== Putative gamma-butyrobetaine2-oxoglutarate dioxygenase (V5HDN5), Ixodes ricinus ==

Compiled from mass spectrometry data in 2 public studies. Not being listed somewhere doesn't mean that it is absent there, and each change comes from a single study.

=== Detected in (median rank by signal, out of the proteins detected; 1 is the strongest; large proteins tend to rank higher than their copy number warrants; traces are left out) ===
• midgut — rank 520 of 1100 (1 study)

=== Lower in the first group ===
• midgut of Ixodes ricinus nymphs | two days of feeding vs unfed | quantified only in unfed (n=3)
• midgut of adult female Ixodes ricinus ticks | 3 days of feeding vs unfed | quantified only in Unfed (n=3)
• midgut of adult female Ixodes ricinus ticks | 5 days of feeding vs unfed | quantified only in Unfed (n=3)